Title: Paracoccidioides brasiliensis PADG_03680 Proteasome subunit beta

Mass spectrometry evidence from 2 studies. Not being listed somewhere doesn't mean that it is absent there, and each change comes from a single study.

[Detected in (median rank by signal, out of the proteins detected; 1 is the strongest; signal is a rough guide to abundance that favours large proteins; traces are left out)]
* yeast cells [no. 650 of 1200 (1 study)]
* cultured cells [no. 980 of 1800 (1 study)]

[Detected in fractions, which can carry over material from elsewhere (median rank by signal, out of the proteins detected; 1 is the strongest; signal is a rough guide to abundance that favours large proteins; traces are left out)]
* cultured cells, extracellular vesicles [no. 16 of 660 (1 study)]